gsto-3, GST N-terminal domain-containing protein in Caenorhabditis elegans

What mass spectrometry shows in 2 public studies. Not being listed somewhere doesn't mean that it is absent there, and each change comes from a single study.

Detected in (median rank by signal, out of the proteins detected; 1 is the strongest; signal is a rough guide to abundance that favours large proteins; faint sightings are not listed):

whole animal [no. 4100 of 6000 (1 study)]

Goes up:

single whole adult Caenorhabditis elegans worms | adult day 10 vs adult day 1 | quantified only in Day 10 (n=10)
single whole adult Caenorhabditis elegans worms | adult day 10 vs adult day 5 | quantified only in Day 10 (n=10)